== Fecal short-chain fatty acids in germ-free versus conventionally raised mice given polysorbate 80 ==

Germ-free and conventionally raised mice both received polysorbate 80 (P80), a synthetic detergent-like emulsifier used in many foods. Fecal short-chain fatty acids were measured by gas chromatography–mass spectrometry. Since these acids are largely products of bacterial fermentation, the comparison shows how much of each depends on the microbiota under emulsifier exposure.

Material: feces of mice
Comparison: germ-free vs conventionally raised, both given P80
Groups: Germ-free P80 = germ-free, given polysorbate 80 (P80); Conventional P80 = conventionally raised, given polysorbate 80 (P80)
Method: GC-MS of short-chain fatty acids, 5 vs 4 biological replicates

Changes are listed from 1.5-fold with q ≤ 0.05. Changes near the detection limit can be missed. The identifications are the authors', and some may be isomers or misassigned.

Of 7 compounds tested, none was higher and 5 lower in “Germ-free P80” than in “Conventional P80”.

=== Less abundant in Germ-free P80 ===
Compound	Fold	Consistent replicates
Butyric acid	190×	5/5
Valeric acid	47×	5/5
Propionic acid	27×	5/5
Isovaleric acid	21×	5/5
Acetic acid	13×	5/5

Every major short-chain fatty acid is far lower without microbes, with butyric acid falling most steeply, followed by valeric and propionic acids.